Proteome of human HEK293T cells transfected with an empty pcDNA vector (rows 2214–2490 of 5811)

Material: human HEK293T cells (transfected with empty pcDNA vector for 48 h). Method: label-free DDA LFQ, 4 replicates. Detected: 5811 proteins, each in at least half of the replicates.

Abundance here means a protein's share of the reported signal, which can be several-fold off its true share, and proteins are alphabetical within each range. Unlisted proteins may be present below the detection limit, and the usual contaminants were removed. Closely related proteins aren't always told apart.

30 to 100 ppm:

| Symbol | Accession | Description |
| --- | --- | --- |
| AASDHPPT | Q9NRN7 | L-aminoadipate-semialdehyde dehydrogenase-phosphopantetheinyl transferase |
| ABT1 | Q9ULW3 | Activator of basal transcription 1 |
| ACSL1 | P33121 | Long-chain-fatty-acid--CoA ligase 1 |
| ADI1 | Q9BV57 | Acireductone dioxygenase |
| AKAP17A | Q02040 | A-kinase anchor protein 17A |
| ALDH4A1 | P30038 | Delta-1-pyrroline-5-carboxylate dehydrogenase, mitochondrial |
| ALG1 | Q9BT22 | Chitobiosyldiphosphodolichol beta-mannosyltransferase |
| AP1G1 | O43747 | AP-1 complex subunit gamma-1 |
| AP3M1 | Q9Y2T2 | AP-3 complex subunit mu-1 |
| APPL1 | Q9UKG1 | DCC-interacting protein 13-alpha |
| ARF6 | P62330 | ADP-ribosylation factor 6 |
| ARFGAP1 | Q8N6T3 | ADP-ribosylation factor GTPase-activating protein 1 |
| ARGLU1 | Q9NWB6 | Arginine and glutamate-rich protein 1 |
| ARHGAP17 | Q68EM7 | Rho GTPase-activating protein 17 |
| ARL3 | P36405 | ADP-ribosylation factor-like protein 3 |
| ARPC5 | O15511 | Actin-related protein 2/3 complex subunit 5 |
| ARPC5L | Q9BPX5 | Actin-related protein 2/3 complex subunit 5-like protein |
| ASH2L | Q9UBL3 | Set1/Ash2 histone methyltransferase complex subunit ASH2 |
| ATL2 | Q8NHH9 | Atlastin-2 |
| ATOX1 | O00244 | Copper transport protein ATOX1 |
| ATP5MJ | P56378 | ATP synthase F(0) complex subunit j, mitochondrial |
| ATP6V0C | P27449 | V-type proton ATPase 16 kDa proteolipid subunit c |
| ATXN2 | Q99700 | Ataxin-2 |
| BAK1 | Q16611 | Bcl-2 homologous antagonist/killer |
| BLM | P54132 | RecQ-like DNA helicase BLM |
| BLVRA | P53004 | Biliverdin reductase A |
| C8orf33 | Q9H7E9 | UPF0488 protein C8orf33 |
| CARS1 | P49589 | Cysteine--tRNA ligase, cytoplasmic |
| CBX8 | Q9HC52 | Chromobox protein homolog 8 |
| CCDC12 | Q8WUD4 | Coiled-coil domain-containing protein 12 |
| CCDC134 | Q9H6E4 | Coiled-coil domain-containing protein 134 |
| CCNB1 | P14635 | G2/mitotic-specific cyclin-B1 |
| CCNT1 | O60563 | Cyclin-T1 |
| CCT6B | Q92526 | T-complex protein 1 subunit zeta-2 |
| CD2AP | Q9Y5K6 | CD2-associated protein |
| CDK2 | P24941 | Cyclin-dependent kinase 2 |
| CDKN2A | P42771 | Cyclin-dependent kinase inhibitor 2A |
| CHCHD6 | Q9BRQ6 | MICOS complex subunit MIC25 |
| CHID1 | Q9BWS9 | Chitinase domain-containing protein 1 |
| CHLSN | Q9BRJ6 | Protein cholesin |
| CHP1 | Q99653 | Calcineurin B homologous protein 1 |
| CLGN | O14967 | Calmegin |
| CMPK1 | P30085 | UMP-CMP kinase |
| CMSS1 | Q9BQ75 | Protein CMSS1 |
| CNPY3 | Q9BT09 | Protein canopy homolog 3 |
| COPS8 | Q99627 | COP9 signalosome complex subunit 8 |
| COQ9 | O75208 | Ubiquinone biosynthesis protein COQ9, mitochondrial |
| COTL1 | Q14019 | Coactosin-like protein |
| COX7A2 | P14406 | Cytochrome c oxidase subunit 7A2, mitochondrial |
| CROCC | Q5TZA2 | Rootletin |
| CSK | P41240 | Tyrosine-protein kinase CSK |
| CSNK1A1/CSNK1A1L | P48729 | Casein kinase I isoform alpha |
| CUSTOS | Q96C57 | Protein CUSTOS |
| CWC27 | Q6UX04 | Spliceosome-associated protein CWC27 homolog |
| CYRIB | Q9NUQ9 | CYFIP-related Rac1 interactor B |
| DACH1 | Q9UI36 | Dachshund homolog 1 |
| DCAF7 | P61962 | DDB1- and CUL4-associated factor 7 |
| DCP1A | Q9NPI6 | mRNA-decapping enzyme 1A |
| DCTN4 | Q9UJW0 | Dynactin subunit 4 |
| DHX38 | Q92620 | Pre-mRNA-splicing factor ATP-dependent RNA helicase PRP16 |
| DLGAP5 | Q15398 | Disks large-associated protein 5 |
| DNAJC2 | Q99543 | DnaJ homolog subfamily C member 2 |
| DOCK7 | Q96N67 | Dedicator of cytokinesis protein 7 |
| DPYSL5 | Q9BPU6 | Dihydropyrimidinase-related protein 5 |
| DYNLRB1/DYNLRB2 | Q9NP97 | Dynein light chain roadblock-type 1 |
| EHD4 | Q9H223 | EH domain-containing protein 4 |
| EIF1 | P41567 | Eukaryotic translation initiation factor 1 |
| EIF2B1 | Q14232 | Translation initiation factor eIF2B subunit alpha |
| ELMOD2 | Q8IZ81 | ELMO domain-containing protein 2 |
| ERGIC3 | Q9Y282 | Endoplasmic reticulum-Golgi intermediate compartment protein 3 |
| FAM114A2 | Q9NRY5 | Protein FAM114A2 |
| FAM98B | Q52LJ0 | Protein FAM98B |
| FIS1 | Q9Y3D6 | Mitochondrial fission 1 protein |
| FLII | Q13045 | Protein flightless-1 homolog |
| FTH1 | P02794 | Ferritin heavy chain |
| GALNT1 | Q10472 | Polypeptide N-acetylgalactosaminyltransferase 1 |
| GALNT7 | Q86SF2 | N-acetylgalactosaminyltransferase 7 |
| GATC | O43716 | Glutamyl-tRNA(Gln) amidotransferase subunit C, mitochondrial |
| GCC2 | Q8IWJ2 | GRIP and coiled-coil domain-containing protein 2 |
| GHITM | Q9H3K2 | Growth hormone-inducible transmembrane protein |
| GIT1 | Q9Y2X7 | ARF GTPase-activating protein GIT1 |
| GMFB | P60983 | Glia maturation factor beta |
| GNA11 | P29992 | Guanine nucleotide-binding protein subunit alpha-11 |
| GNA13 | Q14344 | Guanine nucleotide-binding protein subunit alpha-13 |
| GNB2 | P62879 | Guanine nucleotide-binding protein G(I)/G(S)/G(T) subunit beta-2 |
| GNL3L | Q9NVN8 | Guanine nucleotide-binding protein-like 3-like protein |
| GNPNAT1 | Q96EK6 | Glucosamine 6-phosphate N-acetyltransferase |
| GPKOW | Q92917 | G-patch domain and KOW motifs-containing protein |
| GPRIN1 | Q7Z2K8 | G protein-regulated inducer of neurite outgrowth 1 |
| GPX8 | Q8TED1 | Probable glutathione peroxidase 8 |
| GRN | P28799 | Progranulin |
| GSTM3 | P21266 | Glutathione S-transferase Mu 3 |
| GTF2F1 | P35269 | General transcription factor IIF subunit 1 |
| GTPBP6 | O43824 | Putative GTP-binding protein 6 |
| GUF1 | Q8N442 | Translation factor GUF1, mitochondrial |
| GYS1 | P13807 | Glycogen [starch] synthase, muscle |
| H2AX | P16104 | Histone H2AX |
| HAGH | Q16775 | Hydroxyacylglutathione hydrolase, mitochondrial |
| HDDC2 | Q7Z4H3 | 5'-deoxynucleotidase HDDC2 |
| HEATR3 | Q7Z4Q2 | HEAT repeat-containing protein 3 |
| HEBP1 | Q9NRV9 | Heme-binding protein 1 |
| HECTD1 | Q9ULT8 | E3 ubiquitin-protein ligase HECTD1 |
| HGS | O14964 | Hepatocyte growth factor-regulated tyrosine kinase substrate |
| HLTF | Q14527 | Helicase-like transcription factor |
| HMBS | P08397 | Porphobilinogen deaminase |
| HMGCL | P35914 | Hydroxymethylglutaryl-CoA lyase, mitochondrial |
| HSDL1 | Q3SXM5 | Inactive hydroxysteroid dehydrogenase-like protein 1 |
| HTRA2 | O43464 | Serine protease HTRA2, mitochondrial |
| HYPK | Q9NX55 | Huntingtin-interacting protein K |
| IKBIP | Q70UQ0 | Inhibitor of nuclear factor kappa-B kinase-interacting protein |
| ILKAP | Q9H0C8 | Integrin-linked kinase-associated serine/threonine phosphatase 2C |
| IMP3 | Q9NV31 | U3 small nucleolar ribonucleoprotein protein IMP3 |
| IQGAP2 | Q13576 | Ras GTPase-activating-like protein IQGAP2 |
| IST1 | P53990 | IST1 homolog |
| JAGN1 | Q8N5M9 | Protein jagunal homolog 1 |
| KDM3B | Q7LBC6 | Lysine-specific demethylase 3B |
| KHDRBS3 | O75525 | KH domain-containing, RNA-binding, signal transduction-associated protein 3 |
| KIF11 | P52732 | Kinesin-like protein KIF11 |
| KMT2A | Q03164 | Histone-lysine N-methyltransferase 2A |
| LARP4B | Q92615 | La-related protein 4B |
| LCLAT1 | Q6UWP7 | Lysocardiolipin acyltransferase 1 |
| LIN28B | Q6ZN17 | Protein lin-28 homolog B |
| LNPK | Q9C0E8 | Endoplasmic reticulum junction formation protein lunapark |
| LSM14A | Q8ND56 | Protein LSM14 homolog A |
| LSM3 | P62310 | U6 snRNA-associated Sm-like protein LSm3 |
| LSM6 | P62312 | U6 snRNA-associated Sm-like protein LSm6 |
| LSM8 | O95777 | U6 snRNA-associated Sm-like protein LSm8 |
| LYN | P07948 | Tyrosine-protein kinase Lyn |
| LYPLA1 | O75608 | Acyl-protein thioesterase 1 |
| M6PR | P20645 | Cation-dependent mannose-6-phosphate receptor |
| MAD2L1 | Q13257 | Mitotic spindle assembly checkpoint protein MAD2A |
| MAN2B1 | O00754 | Lysosomal alpha-mannosidase |
| MAP1B | P46821 | Microtubule-associated protein 1B |
| MAP1S | Q66K74 | Microtubule-associated protein 1S |
| MAP2K2 | P36507 | Dual specificity mitogen-activated protein kinase kinase 2 |
| MARK2 | Q7KZI7 | Serine/threonine-protein kinase MARK2 |
| MARS2 | Q96GW9 | Methionine--tRNA ligase, mitochondrial |
| MBNL1 | Q9NR56 | Muscleblind-like protein 1 |
| MFN2 | O95140 | Mitofusin-2 |
| MGAT2 | Q10469 | Alpha-1,6-mannosyl-glycoprotein 2-beta-N-acetylglucosaminyltransferase |
| MIA2 | Q96PC5 | Melanoma inhibitory activity protein 2 |
| MICOS10 | Q5TGZ0 | MICOS complex subunit MIC10 |
| MICOS13 | Q5XKP0 | MICOS complex subunit MIC13 |
| MMGT1 | Q8N4V1 | ER membrane protein complex subunit 5 |
| MORF4L1 | Q9UBU8 | Mortality factor 4-like protein 1 |
| MORF4L2 | Q15014 | Mortality factor 4-like protein 2 |
| MPP2 | Q14168 | MAGUK p55 subfamily member 2 |
| MPP7 | Q5T2T1 | MAGUK p55 subfamily member 7 |
| MRPL23 | Q16540 | Large ribosomal subunit protein uL23m |
| MRPL30 | Q8TCC3 | Large ribosomal subunit protein uL30m |
| MRPL57 | Q9BQC6 | Large ribosomal subunit protein mL63 |
| MRPS33 | Q9Y291 | Small ribosomal subunit protein mS33 |
| MTF2 | Q9Y483 | Metal-response element-binding transcription factor 2 |
| MYG1 | Q9HB07 | MYG1 exonuclease |
| NARS2 | Q96I59 | Asparaginyl-tRNA synthetase |
| NCSTN | Q92542 | Nicastrin |
| NDRG3 | Q9UGV2 | Protein NDRG3 |
| NDUFB7 | P17568 | NADH dehydrogenase [ubiquinone] 1 beta subcomplex subunit 7 |
| NKAP | Q8N5F7 | NF-kappa-B-activating protein |
| NMD3 | Q96D46 | 60S ribosomal export protein NMD3 |
| NOP9 | Q86U38 | Nucleolar protein 9 |
| NPC1 | O15118 | NPC intracellular cholesterol transporter 1 |
| OXSR1 | O95747 | Serine/threonine-protein kinase OSR1 |
| PAK4 | O96013 | Serine/threonine-protein kinase PAK 4 |
| PAXBP1 | Q9Y5B6 | PAX3- and PAX7-binding protein 1 |
| PBDC1 | Q9BVG4 | Protein PBDC1 |
| PDCD6 | O75340 | Programmed cell death protein 6 |
| PFDN5 | Q99471 | Prefoldin subunit 5 |
| PFKP | Q01813 | ATP-dependent 6-phosphofructokinase, platelet type |
| PGM3 | O95394 | Phosphoacetylglucosamine mutase |
| PKP2 | Q99959 | Plakophilin-2 |
| PLD3 | Q8IV08 | 5'-3' exonuclease PLD3 |
| PLEKHA5 | Q9HAU0 | Pleckstrin homology domain-containing family A member 5 |
| PLS1 | Q14651 | Plastin-1 |
| PLXNA1 | Q9UIW2 | Plexin-A1 |
| PNO1 | Q9NRX1 | RNA-binding protein PNO1 |
| PNPO | Q9NVS9 | Pyridoxine-5'-phosphate oxidase |
| POLA1 | P09884 | DNA polymerase alpha catalytic subunit |
| POLD1 | P28340 | DNA polymerase delta catalytic subunit |
| POLE3 | Q9NRF9 | DNA polymerase epsilon subunit 3 |
| POLR2C | P19387 | DNA-directed RNA polymerase II subunit RPB3 |
| PPFIA1 | Q13136 | Liprin-alpha-1 |
| PPP4R2 | Q9NY27 | Serine/threonine-protein phosphatase 4 regulatory subunit 2 |
| PPWD1 | Q96BP3 | Peptidylprolyl isomerase domain and WD repeat-containing protein 1 |
| PRCP | P42785 | Lysosomal Pro-X carboxypeptidase |
| PRKAR1A | P10644 | cAMP-dependent protein kinase type I-alpha regulatory subunit |
| PRPSAP2 | O60256 | Phosphoribosyl pyrophosphate synthase-associated protein 2 |
| PRXL2A | Q9BRX8 | Peroxiredoxin-like 2A |
| PSME1 | Q06323 | Proteasome activator complex subunit 1 |
| PTGFRN | Q9P2B2 | Prostaglandin F2 receptor negative regulator |
| PURA | Q00577 | Transcriptional activator protein Pur-alpha |
| RAB13 | P51153 | Ras-related protein Rab-13 |
| RAB6A | P20340 | Ras-related protein Rab-6A |
| RBM6 | P78332 | RNA-binding protein 6 |
| RBX1 | P62877 | E3 ubiquitin-protein ligase RBX1 |
| RER1 | O15258 | Protein RER1 |
| RHOT1 | Q8IXI2 | Mitochondrial Rho GTPase 1 |
| RIDA | P52758 | 2-iminobutanoate/2-iminopropanoate deaminase |
| RIOX2 | Q8IUF8 | Ribosomal oxygenase 2 |
| ROCK2 | O75116 | Rho-associated protein kinase 2 |
| RPAP3 | Q9H6T3 | RNA polymerase II-associated protein 3 |
| RPF1 | Q9H9Y2 | Ribosome production factor 1 |
| RRM2 | P31350 | Ribonucleoside-diphosphate reductase subunit M2 |
| SCAMP2 | O15127 | Secretory carrier-associated membrane protein 2 |
| SDHC | Q99643 | Succinate dehydrogenase cytochrome b560 subunit, mitochondrial |
| SEC24C | P53992 | Protein transport protein Sec24C |
| SEC61A1 | P61619 | Protein transport protein Sec61 subunit alpha isoform 1 |
| SEL1L | Q9UBV2 | Protein sel-1 homolog 1 |
| SERPINB6 | P35237 | Serpin B6 |
| SF3B4 | Q15427 | Splicing factor 3B subunit 4 |
| SFSWAP | Q12872 | Splicing factor, suppressor of white-apricot homolog |
| SFXN3 | Q9BWM7 | Sideroflexin-3 |
| SFXN4 | Q6P4A7 | Sideroflexin-4 |
| SGPL1 | O95470 | Sphingosine-1-phosphate lyase 1 |
| SH3GLB1 | Q9Y371 | Endophilin-B1 |
| SKIC3 | Q6PGP7 | Superkiller complex protein 3 |
| SLC35A4 | L0R6Q1 | SLC35A4 upstream open reading frame protein |
| SLC38A2 | Q96QD8 | Sodium-coupled neutral amino acid symporter 2 |
| SLC39A7 | Q92504 | Zinc transporter SLC39A7 |
| SLC4A1AP | Q9BWU0 | Kanadaptin |
| SMN1 | Q16637 | Survival motor neuron protein |
| SNTB2 | Q13425 | Beta-2-syntrophin |
| SNX12 | Q9UMY4 | Sorting nexin-12 |
| SNX27 | Q96L92 | Sorting nexin-27 |
| SPOUT1 | Q5T280 | 28S rRNA (uridine-N(3))-methyltransferase |
| SRBD1 | Q8N5C6 | S1 RNA-binding domain-containing protein 1 |
| STAT1 | P42224 | Signal transducer and activator of transcription 1-alpha/beta |
| STOM | P27105 | Stomatin |
| SUN2 | Q9UH99 | SUN domain-containing protein 2 |
| TACC3 | Q9Y6A5 | Transforming acidic coiled-coil-containing protein 3 |
| TAMM41 | Q96BW9 | Phosphatidate cytidylyltransferase, mitochondrial |
| TBC1D4 | O60343 | TBC1 domain family member 4 |
| TERF2 | Q15554 | Telomeric repeat-binding factor 2 |
| THEM6 | Q8WUY1 | Protein THEM6 |
| THNSL1 | Q8IYQ7 | Threonine synthase-like 1 |
| TIA1 | P31483 | Cytotoxic granule associated RNA binding protein TIA1 |
| TIMM29 | Q9BSF4 | Mitochondrial import inner membrane translocase subunit Tim29 |
| TMA16 | Q96EY4 | Translation machinery-associated protein 16 |
| TMCO1 | Q9UM00 | Calcium load-activated calcium channel |
| TMEM256 | Q8N2U0 | Transmembrane protein 256 |
| TMSB10 | P63313 | Thymosin beta-10 |
| TNPO3 | Q9Y5L0 | Transportin-3 |
| TRIM25 | Q14258 | E3 ubiquitin/ISG15 ligase TRIM25 |
| TRIP13 | Q15645 | Pachytene checkpoint protein 2 homolog |
| TRMT112 | Q9UI30 | Multifunctional methyltransferase subunit TRM112-like protein |
| TRMT1L | Q7Z2T5 | tRNA (guanine(27)-N(2))-dimethyltransferase |
| TTF2 | Q9UNY4 | Transcription termination factor 2 |
| TUBA1C | Q9BQE3 | Tubulin alpha-1C chain |
| UAP1 | Q16222 | UDP-N-acetylhexosamine pyrophosphorylase |
| UBA3 | Q8TBC4 | NEDD8-activating enzyme E1 catalytic subunit |
| UBE2V1 | Q13404 | Ubiquitin-conjugating enzyme E2 variant 1 |
| UBQLN2 | Q9UHD9 | Ubiquilin-2 |
| UBXN7 | O94888 | UBX domain-containing protein 7 |
| UFC1 | Q9Y3C8 | Ubiquitin-fold modifier-conjugating enzyme 1 |
| UGDH | O60701 | UDP-glucose 6-dehydrogenase |
| UGP2 | Q16851 | UTP--glucose-1-phosphate uridylyltransferase |
| UPF3B | Q9BZI7 | Regulator of nonsense transcripts 3B |
| UQCC2 | Q9BRT2 | Ubiquinol-cytochrome c reductase complex assembly factor 2 |
| UQCR10 | Q9UDW1 | Cytochrome b-c1 complex subunit 9 |
| UROD | P06132 | Uroporphyrinogen decarboxylase |
| USP36 | Q9P275 | Ubiquitin carboxyl-terminal hydrolase 36 |
| UTP25 | Q68CQ4 | U3 small nucleolar RNA-associated protein 25 homolog |
| VAMP7 | P51809 | Vesicle-associated membrane protein 7 |
| VPS29 | Q9UBQ0 | Vacuolar protein sorting-associated protein 29 |
| VTI1B | Q9UEU0 | Vesicle transport through interaction with t-SNAREs homolog 1B |
| WAPL | Q7Z5K2 | Wings apart-like protein homolog |
| WDR44 | Q5JSH3 | WD repeat-containing protein 44 |
| XPNPEP1 | Q9NQW7 | Xaa-Pro aminopeptidase 1 |
| XPO7 | Q9UIA9 | Exportin-7 |
| XRCC1 | P18887 | DNA repair protein XRCC1 |
| YEATS2 | Q9ULM3 | YEATS domain-containing protein 2 |
| YKT6 | O15498 | Synaptobrevin homolog YKT6 |
| ZC3HC1 | Q86WB0 | Zinc finger C3HC-type protein 1 |
| ZNF24 | P17028 | Zinc finger protein 24 |
| ZNF281 | Q9Y2X9 | Zinc finger protein 281 |
| ZNF598 | Q86UK7 | E3 ubiquitin-protein ligase ZNF598 |
| ZWILCH | Q9H900 | Protein zwilch homolog |